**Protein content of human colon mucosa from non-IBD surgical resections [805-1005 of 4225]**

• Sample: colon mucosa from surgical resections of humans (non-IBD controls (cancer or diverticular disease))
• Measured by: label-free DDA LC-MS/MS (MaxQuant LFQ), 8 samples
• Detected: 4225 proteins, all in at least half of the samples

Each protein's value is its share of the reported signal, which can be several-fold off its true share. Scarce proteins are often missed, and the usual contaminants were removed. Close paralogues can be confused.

IGLL5 [B9A064]: 0.017%; ACADM [P11310]: 0.017%; ACTR1A [P61163]: 0.017%; XPNPEP1 [Q9NQW7]: 0.017%; MYO1A [Q9UBC5]: 0.017%; PDLIM5 [Q96HC4]: 0.017%; NDUFA8 [P51970]: 0.017%; NAPRT [Q6XQN6]: 0.017%; EIF4G1 [Q04637]: 0.017%; CES1 [P23141]: 0.017%; DYNC1I2 [Q13409]: 0.017%; DPP7 [Q9UHL4]: 0.017%; EMILIN1 [Q9Y6C2]: 0.017%; NIBAN2 [Q96TA1]: 0.017%.
SYNPO2 [Q9UMS6]: 0.017%; SF3B2 [Q13435]: 0.017%; RTRAF [Q9Y224]: 0.017%; C1QBP [Q07021]: 0.017%; FAM120A [Q9NZB2]: 0.016%; CEACAM7 [Q14002]: 0.016%; SF3A1 [Q15459]: 0.016%; TWF2 [Q6IBS0]: 0.016%; FABP4 [P15090]: 0.016%; ENSP00000269349: 0.016%; SKP1 [P63208]: 0.016%; PALLD [Q8WX93]: 0.016%; MAPK1 [P28482]: 0.016%; UBE2V1 [Q13404]: 0.016%.
RPLP1 [P05386]: 0.016%; CAVIN3 [Q969G5]: 0.016%; F2 [P00734]: 0.016%; CORO1C [Q9ULV4]: 0.016%; IARS2 [Q9NSE4]: 0.016%; ARPC4 [P59998]: 0.016%; TNKS1BP1 [Q9C0C2]: 0.016%; ACOX1 [Q15067]: 0.016%; ALDH7A1 [P49419]: 0.016%; CGN [Q9P2M7]: 0.016%; DIABLO [Q9NR28]: 0.016%; RPL28 [P46779]: 0.016%; ADD3 [Q9UEY8]: 0.016%; ENSP00000357129: 0.016%.
FDPS [P14324]: 0.016%; AIMP1 [Q12904]: 0.016%; GNB2 [P62879]: 0.016%; GPD1L [Q8N335]: 0.016%; PSMD13 [Q9UNM6]: 0.016%; STOML2 [Q9UJZ1]: 0.016%; ACSS2 [Q9NR19]: 0.016%; TGM2 [P21980]: 0.016%; ITLN1 [Q8WWA0]: 0.016%; ENSP00000413589: 0.016%; CBX3 [Q13185]: 0.016%; HSPB6 [O14558]: 0.016%; RAC1/RAC3 [P63000]: 0.016%; SIAE [Q9HAT2]: 0.016%.
PADI2 [Q9Y2J8]: 0.016%; NDUFA9 [Q16795]: 0.016%; NACA [Q13765]: 0.016%; ROCK2 [O75116]: 0.016%; ATP2A3 [Q93084]: 0.016%; TPT1 [P13693]: 0.016%; RAB2A [P61019]: 0.016%; NAPA [P54920]: 0.016%; SLC4A1 [P02730]: 0.016%; RUVBL2 [Q9Y230]: 0.016%; EWSR1 [Q01844]: 0.016%; PPP1CB [P62140]: 0.016%; DBNL [Q9UJU6]: 0.016%; EHD4 [Q9H223]: 0.016%.
ITGAV [P06756]: 0.015%; AFG3L2 [Q9Y4W6]: 0.015%; NSFL1C [Q9UNZ2]: 0.015%; AKR7A2 [O43488]: 0.015%; APEH [P13798]: 0.015%; SRSF6 [Q13247]: 0.015%; CRYZ [Q08257]: 0.015%; ENSP00000446743: 0.015%; MAN2C1 [Q9NTJ4]: 0.015%; KLC4 [Q9NSK0]: 0.015%; RBBP7 [Q16576]: 0.015%; ITIH1 [P19827]: 0.015%; PSMC6 [P62333]: 0.015%; TARS1 [P26639]: 0.015%.
DDAH2 [O95865]: 0.015%; PAK2 [Q13177]: 0.015%; STT3A [P46977]: 0.015%; GART [P22102]: 0.015%; TECR [Q9NZ01]: 0.015%; AZGP1 [P25311]: 0.015%; LETM1 [O95202]: 0.015%; UCHL1 [P09936]: 0.015%; CRYL1 [Q9Y2S2]: 0.015%; VPS29 [Q9UBQ0]: 0.015%; UBE2L3 [P68036]: 0.015%; PARP4 [Q9UKK3]: 0.015%; GSPT1/GSPT2 [P15170]: 0.015%; NUDC [Q9Y266]: 0.015%.
EML2 [O95834]: 0.015%; GNA11 [P29992]: 0.015%; ATP2B4 [P23634]: 0.015%; CSDE1 [O75534]: 0.015%; PCNA [P12004]: 0.015%; CTTN [Q14247]: 0.015%; NDUFA10 [O95299]: 0.015%; ERGIC1 [Q969X5]: 0.015%; EIF3E [P60228]: 0.015%; HMGCL [P35914]: 0.014%; PRPF19 [Q9UMS4]: 0.014%; STRAP [Q9Y3F4]: 0.014%; TMOD3 [Q9NYL9]: 0.014%; PCYOX1 [Q9UHG3]: 0.014%.
PUF60 [Q9UHX1]: 0.014%; CLINT1 [Q14677]: 0.014%; SLIRP [Q9GZT3]: 0.014%; PSMB4 [P28070]: 0.014%; GRB2 [P62993]: 0.014%; TFRC [P02786]: 0.014%; HLA-A [P04439]: 0.014%; EHD1 [Q9H4M9]: 0.014%; GMPPB [Q9Y5P6]: 0.014%; CAPZA2 [P47755]: 0.014%; S100A9 [P06702]: 0.014%; FBLN1 [P23142]: 0.014%; SMC1A [Q14683]: 0.014%; CYB5A [P00167]: 0.014%.
ACIN1 [Q9UKV3]: 0.014%; PSMC5 [P62195]: 0.014%; VPS26A [O75436]: 0.014%; TRAP1 [Q12931]: 0.014%; FLII [Q13045]: 0.014%; MCCC2 [Q9HCC0]: 0.014%; EPB41L3 [Q9Y2J2]: 0.014%; ENSP00000474363: 0.014%; PSMC4 [P43686]: 0.014%; AOC1 [P19801]: 0.014%; PSMC3 [P17980]: 0.014%; TRIM28 [Q13263]: 0.014%; ENSP00000391852: 0.014%; USP14 [P54578]: 0.014%.
ENSP00000384315: 0.014%; HEBP2 [Q9Y5Z4]: 0.014%; MYO6 [Q9UM54]: 0.014%; ENSP00000362688: 0.014%; SSBP1 [Q04837]: 0.014%; SYNGR2 [O43760]: 0.014%; TM9SF3 [Q9HD45]: 0.013%; ARPC1A [Q92747]: 0.013%; ATL3 [Q6DD88]: 0.013%; ERO1A [Q96HE7]: 0.013%; SLC25A11 [Q02978]: 0.013%; HEXA [P06865]: 0.013%; MGST1 [P10620]: 0.013%; GSTM3 [P21266]: 0.013%.
GALNT7 [Q86SF2]: 0.013%; RPL27A [P46776]: 0.013%; SLC25A1 [P53007]: 0.013%; STOM [P27105]: 0.013%; ENSP00000448156: 0.013%; RCN1 [Q15293]: 0.013%; RCC2 [Q9P258]: 0.013%; ENTPD5 [O75356]: 0.013%; HLA-DRA [P01903]: 0.013%; ENSP00000461324: 0.013%; C9 [P02748]: 0.013%; RETSAT [Q6NUM9]: 0.013%; NOMO2/NOMO3 [Q5JPE7]: 0.013%; ATP5MK [Q96IX5]: 0.013%.
PGLS [O95336]: 0.013%; LONP1 [P36776]: 0.013%; CYB5B [O43169]: 0.013%; SEC23B [Q15437]: 0.013%; CAMK2D [Q13557]: 0.013%; IMPDH2 [P12268]: 0.013%; ZYX [Q15942]: 0.013%; CD59 [P13987]: 0.013%; DSG2 [Q14126]: 0.013%; KHDRBS1 [Q07666]: 0.013%; CTSA [P10619]: 0.013%; TLN2 [Q9Y4G6]: 0.013%; OSTF1 [Q92882]: 0.013%; GMFB [P60983]: 0.013%.
REEP5 [Q00765]: 0.013%; NUCB2 [P80303]: 0.013%; CLTB [P09497]: 0.013%; EIF4E [P06730]: 0.013%; ATP1B3 [P54709]: 0.013%; ITIH4 [Q14624]: 0.013%; STAT3 [P40763]: 0.013%; RBM47 [A0AV96]: 0.013%; SNX6 [Q9UNH7]: 0.013%; GPD2 [P43304]: 0.013%; ACBD3 [Q9H3P7]: 0.013%; MCAM [P43121]: 0.013%; PDLIM7 [Q9NR12]: 0.013%; PKP2 [Q99959]: 0.013%.
SLC16A1 [P53985]: 0.013%; LGALS9 [O00182]: 0.013%; SERBP1 [Q8NC51]: 0.013%; CBR3 [O75828]: 0.013%; RANBP1 [P43487]: 0.013%.